# Methanococcus maripaludis MMP0658 (FeMo cofactor biosynthesis protein NifB)

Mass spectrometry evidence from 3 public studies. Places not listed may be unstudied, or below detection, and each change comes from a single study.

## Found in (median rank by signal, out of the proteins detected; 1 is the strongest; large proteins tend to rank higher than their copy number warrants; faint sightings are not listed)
- cultured cells  no. 59 of 730 (3 studies, 51 to 360)
- cultured cells (Methanococcus maripaludis with Desulfovibrio vulgaris)  no. 1000 of 3000 (1 study)

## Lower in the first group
- HR2 coculture sample 300 vs ancestral coculture, in syntrophic coculture of Methanococcus maripaludis and Desulfovibrio vulgaris: 2× (n=5)
- HR2 coculture sample 1000 vs ancestral coculture, in syntrophic coculture of Methanococcus maripaludis and Desulfovibrio vulgaris: 2× (n=5)